**CNDP2 – Carnosine dipeptidase 2 in Oryctolagus cuniculus**

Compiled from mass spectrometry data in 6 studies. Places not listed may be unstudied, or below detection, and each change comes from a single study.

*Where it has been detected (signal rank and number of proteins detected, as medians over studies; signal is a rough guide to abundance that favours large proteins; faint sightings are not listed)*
liver: rank 460 of 800 (3 studies, 410 to 550)
liver (Oryctolagus cuniculus with Rabbit haemorrhagic disease virus): rank 590 of 1200 (1 study)
heart left ventricle: rank 1200 of 4300 (1 study)

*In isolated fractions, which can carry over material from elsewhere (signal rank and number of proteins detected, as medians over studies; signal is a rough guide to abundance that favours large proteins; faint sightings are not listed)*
sperm, membranes: rank 190 of 680 (1 study)
brain, extracellular vesicles: rank 330 of 1600 (1 study)